**MLH1 (DNA mismatch repair protein MLH1) in Saccharomyces cerevisiae**

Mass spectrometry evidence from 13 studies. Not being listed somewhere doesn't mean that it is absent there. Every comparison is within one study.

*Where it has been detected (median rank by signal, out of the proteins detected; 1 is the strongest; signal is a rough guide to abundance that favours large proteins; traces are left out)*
cultured cells [no. 2300 of 3600 (8 studies, middle half 1900 to 2500)]

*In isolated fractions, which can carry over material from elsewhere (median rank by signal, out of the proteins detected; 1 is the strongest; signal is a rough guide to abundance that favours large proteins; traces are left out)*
cultured cells, chromatin [no. 780 of 4300 (2 studies, 420 to 1100)]

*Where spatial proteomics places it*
nucleus [yeast cells]

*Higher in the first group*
Saccharomyces cerevisiae chemostat cultures at dilution rate 0.2 per hour | nitrogen limitation (C/N 30) vs carbon limitation | 1.6x (n=2)
Saccharomyces cerevisiae chemostat cultures at dilution rate 0.2 per hour | nitrogen limitation (C/N 50) vs carbon limitation | 2x (n=2)
Saccharomyces cerevisiae chemostat cultures at dilution rate 0.2 per hour | nitrogen limitation (C/N 115) vs carbon limitation | 2.3x (n=2)

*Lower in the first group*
chromatin fraction of alpha-factor G1-arrested Saccharomyces cerevisiae cells | Zeocin vs untreated, in wild-type cells | 1.4x (n=3)
clarified lysate of Saccharomyces cerevisiae BY4742 cells from log-phase culture | desiccated and rehydrated soluble fraction vs total lysate | 1.5x (n=3)